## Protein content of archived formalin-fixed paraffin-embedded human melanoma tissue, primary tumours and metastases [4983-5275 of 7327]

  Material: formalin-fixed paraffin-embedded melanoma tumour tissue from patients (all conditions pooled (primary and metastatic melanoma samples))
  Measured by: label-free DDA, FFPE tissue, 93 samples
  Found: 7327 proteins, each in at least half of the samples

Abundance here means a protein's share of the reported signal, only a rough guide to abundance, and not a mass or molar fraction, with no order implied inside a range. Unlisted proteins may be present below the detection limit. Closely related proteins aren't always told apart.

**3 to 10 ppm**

| Gene | Name |
| --- | --- |
| ABRACL | Costars family protein ABRACL |
| ACOT11 | Acyl-coenzyme A thioesterase 11 |
| ACP3 | Prostatic acid phosphatase |
| ADGRG1 | Adhesion G-protein coupled receptor G1 |
| ADPRH | ADP-ribosylhydrolase ARH1 |
| ANAPC7 | Anaphase-promoting complex subunit 7 |
| ANKMY2 | Ankyrin repeat and MYND domain-containing protein 2 |
| ANKUB1 | Protein ANKUB1 |
| APOBEC3B | DNA dC->dU-editing enzyme APOBEC-3B |
| APOBEC3C | DNA dC->dU-editing enzyme APOBEC-3C |
| AQP1 | Aquaporin-1 |
| ARHGEF37 | Rho guanine nucleotide exchange factor 37 |
| ARID2 | AT-rich interactive domain-containing protein 2 |
| ARL6IP4 | ADP-ribosylation factor-like protein 6-interacting protein 4 |
| ARMCX2 | Armadillo repeat-containing X-linked protein 2 |
| ARSA | Arylsulfatase A |
| ARSD | Arylsulfatase D |
| ASB9 | Ankyrin repeat and SOCS box protein 9 |
| ATP8A2 | Phospholipid-transporting ATPase IB |
| AUH | Methylglutaconyl-CoA hydratase, mitochondrial |
| AVL9 | Late secretory pathway protein AVL9 homolog |
| BAIAP2L1 | BAR/IMD domain-containing adapter protein 2-like 1 |
| BCCIP | BRCA2 and CDKN1A-interacting protein |
| BET1 | BET1 homolog |
| BICD1 | Protein bicaudal D homolog 1 |
| BLOC1S3 | Biogenesis of lysosome-related organelles complex 1 subunit 3 |
| BNIP2 | BCL2/adenovirus E1B 19 kDa protein-interacting protein 2 |
| C11orf98 | Uncharacterized protein C11orf98 |
| C18orf63 | Uncharacterized protein C18orf63 |
| CALB2 | Calretinin |
| CASP7 | Caspase-7 |
| CBL | E3 ubiquitin-protein ligase CBL |
| CCDC178 | Coiled-coil domain-containing protein 178 |
| CCL21 | C-C motif chemokine 21 |
| CCN5 | CCN family member 5 |
| CCNY | Cyclin-Y |
| CD22 | B-cell receptor CD22 |
| CD3E | T-cell surface glycoprotein CD3 epsilon chain |
| CD68 | Macrosialin |
| CELF1 | CUGBP Elav-like family member 1 |
| CENPC | Centromere protein C |
| CFAP298 | Cilia- and flagella-associated protein 298 |
| CHD1 | Chromodomain-helicase-DNA-binding protein 1 |
| CHD8 | Chromodomain-helicase-DNA-binding protein 8 |
| CHM | Rab proteins geranylgeranyltransferase component A 1 |
| CHUK | Inhibitor of nuclear factor kappa-B kinase subunit alpha |
| CLEC4M | C-type lectin domain family 4 member M |
| CLGN | Calmegin |
| CLMN | Calmin |
| CNOT7 | CCR4-NOT transcription complex subunit 7 |
| CNRIP1 | CB1 cannabinoid receptor-interacting protein 1 |
| COL8A1 | Collagen alpha-1(VIII) chain |
| COMMD7 | COMM domain-containing protein 7 |
| CPNE2 | Copine-2 |
| CRELD2 | Protein disulfide isomerase CRELD2 |
| CST3 | Cystatin-C |
| CSTF2T | Cleavage stimulation factor subunit 2 tau variant |
| CTDSP1 | Carboxy-terminal domain RNA polymerase II polypeptide A small phosphatase 1 |
| CTH | Cystathionine gamma-lyase |
| CTSL | Procathepsin L |
| CXCL13 | C-X-C motif chemokine 13 |
| CYRIA | CYFIP-related Rac1 interactor A |
| DENND1C | DENN domain-containing protein 1C |
| DEPTOR | DEP domain-containing mTOR-interacting protein |
| DHFR | Dihydrofolate reductase |
| DHRSX | Polyprenol dehydrogenase |
| DICER1 | Endoribonuclease Dicer |
| DNAJB4 | DnaJ homolog subfamily B member 4 |
| DNAJC25 | DnaJ homolog subfamily C member 25 |
| DNAJC5 | DnaJ homolog subfamily C member 5 |
| DOCK9 | Dedicator of cytokinesis protein 9 |
| DPF2 | Zinc finger protein ubi-d4 |
| DPH1 | 2-(3-amino-3-carboxypropyl)histidine synthase subunit 1 |
| DRAP1 | Dr1-associated corepressor |
| DTNBP1 | Dysbindin |
| DUSP14 | Dual specificity protein phosphatase 14 |
| EHBP1 | EH domain-binding protein 1 |
| EIF2AK4 | eIF-2-alpha kinase GCN2 |
| EIF5A2 | Eukaryotic translation initiation factor 5A-2 |
| EIPR1 | EARP and GARP complex-interacting protein 1 |
| EMC3 | ER membrane protein complex subunit 3 |
| EMC4 | ER membrane protein complex subunit 4 |
| ENG | Endoglin |
| EPHB4 | Ephrin type-B receptor 4 |
| ERAL1 | GTPase Era, mitochondrial |
| ERCC3 | General transcription and DNA repair factor IIH helicase/translocase subunit XPB |
| ERI3 | ERI1 exoribonuclease 3 |
| ESAM | Endothelial cell-selective adhesion molecule |
| EXD2 | Exonuclease 3'-5' domain-containing protein 2 |
| EXOSC8 | Exosome complex component RRP43 |
| F10 | Coagulation factor X |
| FAM120B | Constitutive coactivator of peroxisome proliferator-activated receptor gamma |
| FBLIM1 | Filamin-binding LIM protein 1 |
| FBXO6 | F-box only protein 6 |
| FGD2 | FYVE, RhoGEF and PH domain-containing protein 2 |
| FGFR1OP2 | FGFR1 oncogene partner 2 |
| FHL3 | Four and a half LIM domains protein 3 |
| FKBP7 | Peptidyl-prolyl cis-trans isomerase FKBP7 |
| FMNL3 | Formin-like protein 3 |
| FNBP4 | Formin-binding protein 4 |
| FNDC3B | Fibronectin type III domain-containing protein 3B |
| GATB | Glutamyl-tRNA(Gln) amidotransferase subunit B, mitochondrial |
| GCC2 | GRIP and coiled-coil domain-containing protein 2 |
| GCFC2 | Intron Large complex component GCFC2 |
| GID8 | Glucose-induced degradation protein 8 homolog |
| GPN1 | GPN-loop GTPase 1 |
| GPRC5B | G-protein coupled receptor family C group 5 member B |
| GRAMD4 | GRAM domain-containing protein 4 |
| GRAP | GRB2-related adapter protein |
| GUCY1A1 | Guanylate cyclase soluble subunit alpha-1 |
| H4C7 | Histone H4-like protein type G |
| HACL1 | 2-hydroxyacyl-CoA lyase 1 |
| HAPLN1 | Hyaluronan and proteoglycan link protein 1 |
| HDAC4 | Histone deacetylase 4 |
| HIF1AN | Hypoxia-inducible factor 1-alpha inhibitor |
| HLA-DOA | HLA class II histocompatibility antigen, DO alpha chain |
| HMG20A | High mobility group protein 20A |
| IER3IP1 | Immediate early response 3-interacting protein 1 |
| IFT27 | Intraflagellar transport protein 27 homolog |
| IGHV3-15 | Immunoglobulin heavy variable 3-15 |
| IGHV4-28 | Immunoglobulin heavy variable 4-28 |
| IGKV2D-24 | Probable non-functional immunoglobulin kappa variable 2D-24 |
| IL36G | Interleukin-36 gamma |
| IMPACT | Protein IMPACT |
| ING4 | Inhibitor of growth protein 4 |
| INTS5 | Integrator complex subunit 5 |
| IQSEC1 | IQ motif and SEC7 domain-containing protein 1 |
| IRF4 | Interferon regulatory factor 4 |
| ITPK1 | Inositol-tetrakisphosphate 1-kinase |
| JAGN1 | Protein jagunal homolog 1 |
| KCTD15 | BTB/POZ domain-containing protein KCTD15 |
| KIF11 | Kinesin-like protein KIF11 |
| KIFBP | KIF-binding protein |
| L1TD1 | LINE-1 type transposase domain-containing protein 1 |
| LACTB2 | Endoribonuclease LACTB2 |
| LAIR1 | Leukocyte-associated immunoglobulin-like receptor 1 |
| LAMTOR2 | Ragulator complex protein LAMTOR2 |
| LAMTOR4 | Ragulator complex protein LAMTOR4 |
| LGALS8 | Galectin-8 |
| LGALSL | Galectin-related protein |
| LILRB2 | Leukocyte immunoglobulin-like receptor subfamily B member 2 |
| LIMS2 | LIM and senescent cell antigen-like-containing domain protein 2 |
| LMAN2L | VIP36-like protein |
| LSAMP | Limbic system-associated membrane protein |
| LSM14B | Protein LSM14 homolog B |
| LSM3 | U6 snRNA-associated Sm-like protein LSm3 |
| LYAR | Cell growth-regulating nucleolar protein |
| MAK16 | Protein MAK16 homolog |
| MAP2K6 | Dual specificity mitogen-activated protein kinase kinase 6 |
| MAP3K5 | Mitogen-activated protein kinase kinase kinase 5 |
| MAP4K5 | Mitogen-activated protein kinase kinase kinase kinase 5 |
| MAPKAPK3 | MAP kinase-activated protein kinase 3 |
| MBNL2 | Muscleblind-like protein 2 |
| MCAT | Malonyl-CoA-acyl carrier protein transacylase, mitochondrial |
| MCM9 | DNA helicase MCM9 |
| MED23 | Mediator of RNA polymerase II transcription subunit 23 |
| METTL16 | RNA N(6)-adenosine-methyltransferase METTL16 |
| METTL17 | Ribosome assembly protein METTL17, mitochondrial |
| MFSD1 | Lysosomal dipeptide transporter MFSD1 |
| MGP | Matrix Gla protein |
| MINDY1 | Ubiquitin carboxyl-terminal hydrolase MINDY-1 |
| MMP12 | Macrophage metalloelastase |
| MRPL49 | Large ribosomal subunit protein mL49 |
| MRPL55 | Large ribosomal subunit protein mL55 |
| MRPS10 | Small ribosomal subunit protein uS10m |
| MRPS17 | Small ribosomal subunit protein uS17m |
| MRPS18B | Small ribosomal subunit protein mS40 |
| MRPS24 | Small ribosomal subunit protein uS3m |
| MT-CO1 | Cytochrome c oxidase subunit 1 |
| MT-ND1 | NADH-ubiquinone oxidoreductase chain 1 |
| MTCL2 | Microtubule cross-linking factor 2 |
| MTG1 | Mitochondrial ribosome-associated GTPase 1 |
| NCAPD2 | Condensin complex subunit 1 |
| NCAPG | Condensin complex subunit 3 |
| NDC1 | Nucleoporin NDC1 |
| NDUFB1 | NADH dehydrogenase [ubiquinone] 1 beta subcomplex subunit 1 |
| NFYC | Nuclear transcription factor Y subunit gamma |
| NHERF2 | Na(+)/H(+) exchange regulatory cofactor NHE-RF2 |
| NMD3 | 60S ribosomal export protein NMD3 |
| NOM1 | Nucleolar MIF4G domain-containing protein 1 |
| NOP14 | Nucleolar protein 14 |
| NOP16 | Nucleolar protein 16 |
| NR2C2AP | Nuclear receptor 2C2-associated protein |
| NR2F2 | COUP transcription factor 2 |
| NUDT12 | NAD-capped RNA hydrolase NUDT12 |
| NUP42 | Nucleoporin NUP42 |
| OMA1 | Metalloendopeptidase OMA1, mitochondrial |
| ORC4 | Origin recognition complex subunit 4 |
| OSBPL2 | Oxysterol-binding protein-related protein 2 |
| P2RX7 | P2X purinoceptor 7 |
| PAK1 | Serine/threonine-protein kinase PAK 1 |
| PCDHB14 | Protocadherin beta-14 |
| PDCL3 | Phosducin-like protein 3 |
| PEX6 | Peroxisomal ATPase PEX6 |
| PHIP | PH-interacting protein |
| PIP | Prolactin-inducible protein |
| PLOD2 | Procollagen-lysine,2-oxoglutarate 5-dioxygenase 2 |
| PLXNA4 | Plexin-A4 |
| POGLUT2 | Protein O-glucosyltransferase 2 |
| POLRMT | DNA-directed RNA polymerase, mitochondrial |
| POTEF | POTE ankyrin domain family member F |
| PPM1H | Protein phosphatase 1H |
| PPP1R12B | Protein phosphatase 1 regulatory subunit 12B |
| PRG4 | Proteoglycan 4 |
| PRKCI | Protein kinase C iota type |
| PRPF39 | Pre-mRNA-processing factor 39 |
| PTAR1 | Protein prenyltransferase alpha subunit repeat-containing protein 1 |
| PTPRM | Receptor-type tyrosine-protein phosphatase mu |
| PTPRS | Receptor-type tyrosine-protein phosphatase S |
| PTPRZ1 | Receptor-type tyrosine-protein phosphatase zeta |
| PYROXD2 | Pyridine nucleotide-disulfide oxidoreductase domain-containing protein 2 |
| RASIP1 | Ras-interacting protein 1 |
| RBM6 | RNA-binding protein 6 |
| RDH5 | Retinol dehydrogenase 5 |
| RFC1 | Replication factor C subunit 1 |
| RIDA | 2-iminobutanoate/2-iminopropanoate deaminase |
| RIMOC1 | RAB7A-interacting MON1-CCZ1 complex subunit 1 |
| RNASE2 | Non-secretory ribonuclease |
| RNASEH2B | Ribonuclease H2 subunit B |
| ROGDI | Protein rogdi homolog |
| ROMO1 | Reactive oxygen species modulator 1 |
| RRM2 | Ribonucleoside-diphosphate reductase subunit M2 |
| RSRC2 | Arginine/serine-rich coiled-coil protein 2 |
| RTN2 | Reticulon-2 |
| RXRB | Retinoic acid receptor RXR-beta |
| S100P | Protein S100-P |
| SCAMP4 | Secretory carrier-associated membrane protein 4 |
| SCARA3 | Scavenger receptor class A member 3 |
| SCYL2 | SCY1-like protein 2 |
| SDSL | Serine dehydratase-like |
| SEPSECS | O-phosphoseryl-tRNA(Sec) selenium transferase |
| SEPTIN3 | Neuronal-specific septin-3 |
| SERPINB7 | Serpin B7 |
| SERPINE1 | Plasminogen activator inhibitor 1 |
| SETD7 | Histone-lysine N-methyltransferase SETD7 |
| SGPP1 | Sphingosine-1-phosphate phosphatase 1 |
| SIDT2 | SID1 transmembrane family member 2 |
| SLC12A5 | Solute carrier family 12 member 5 |
| SLC25A23 | Mitochondrial adenyl nucleotide antiporter SLC25A23 |
| SLC29A1 | Equilibrative nucleoside transporter 1 |
| SLC2A13 | Proton myo-inositol cotransporter |
| SLU7 | Pre-mRNA-splicing factor SLU7 |
| SNAPIN | SNARE-associated protein Snapin |
| SPCS1 | Signal peptidase complex subunit 1 |
| STK3 | Serine/threonine-protein kinase 3 |
| SULT1A4 | Sulfotransferase 1A4 |
| SYTL1 | Synaptotagmin-like protein 1 |
| TBC1D1 | TBC1 domain family member 1 |
| TBC1D13 | TBC1 domain family member 13 |
| TDP2 | Tyrosyl-DNA phosphodiesterase 2 |
| TEX264 | Testis-expressed protein 264 |
| THBS4 | Thrombospondin-4 |
| THOC3 | THO complex subunit 3 |
| TIMM21 | Mitochondrial import inner membrane translocase subunit Tim21 |
| TMEM119 | Transmembrane protein 119 |
| TMEM14C | Transmembrane protein 14C |
| TMEM165 | Putative divalent cation/proton antiporter TMEM165 |
| TMEM167A | Protein kish-A |
| TMEM230 | Transmembrane protein 230 |
| TMEM68 | DGAT1/2-independent enzyme synthesizing storage lipids |
| TMEM9B | Transmembrane protein 9B |
| TMT1B | Thiol S-methyltransferase TMT1B |
| TP53I11 | Tumor protein p53-inducible protein 11 |
| TPCN2 | Two pore channel protein 2 |
| TRAPPC1 | Trafficking protein particle complex subunit 1 |
| TRAPPC11 | Trafficking protein particle complex subunit 11 |
| TRAPPC8 | Trafficking protein particle complex subunit 8 |
| TREX1 | Three-prime repair exonuclease 1 |
| TRIM32 | E3 ubiquitin-protein ligase TRIM32 |
| TRIM38 | E3 ubiquitin-protein ligase TRIM38 |
| TRMT5 | tRNA (guanine(37)-N(1))-methyltransferase |
| TSPYL5 | Testis-specific Y-encoded-like protein 5 |
| TSSC4 | U5 small nuclear ribonucleoprotein TSSC4 |
| TTC7B | Tetratricopeptide repeat protein 7B |
| TUBB1 | Tubulin beta-1 chain |
| TUBB2B | Tubulin beta-2B chain |
| TUT7 | Terminal uridylyltransferase 7 |
| TXNDC16 | Thioredoxin domain-containing protein 16 |
| TYRP1 | 5,6-dihydroxyindole-2-carboxylic acid oxidase |
| UBASH3A | Ubiquitin-associated and SH3 domain-containing protein A |
| UBASH3B | Ubiquitin-associated and SH3 domain-containing protein B |
| UBE2V2 | Ubiquitin-conjugating enzyme E2 variant 2 |
| UBQLN1 | Ubiquilin-1 |
| URI1 | Unconventional prefoldin RPB5 interactor 1 |
| UTP4 | U3 small nucleolar RNA-associated protein 4 homolog |
| WIPI1 | WD repeat domain phosphoinositide-interacting protein 1 |
| YIF1B | Protein YIF1B |
| YIPF4 | Protein YIPF4 |
| YME1L1 | ATP-dependent zinc metalloprotease YME1L1 |
| ZC2HC1A | Zinc finger C2HC domain-containing protein 1A |
| ZC3H7A | Zinc finger CCCH domain-containing protein 7A |
| ZNF622 | Cytoplasmic 60S subunit biogenesis factor ZNF622 |
| ZNHIT2 | Zinc finger HIT domain-containing protein 2 |